yheA – UPF0342 protein YheA, Bacillus subtilis [O07542]

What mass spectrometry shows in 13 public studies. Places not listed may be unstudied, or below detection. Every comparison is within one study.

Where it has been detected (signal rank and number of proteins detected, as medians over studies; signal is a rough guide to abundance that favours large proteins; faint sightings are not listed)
- cultured cells; #180 of 1600 (8 studies, middle half 140 to 320)
- pellicle biofilm; #350 of 2500 (1 study)
- spores and germinating cells; #450 of 1500 (1 study)
- spores; #750 of 1500 (2 studies, 350 to 1200)

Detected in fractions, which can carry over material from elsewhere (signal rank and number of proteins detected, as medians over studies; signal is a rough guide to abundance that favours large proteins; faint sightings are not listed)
- cultured cells, soluble fraction; #140 of 1700 (1 study)
- cultured cells, cytosol; #240 of 1100 (1 study)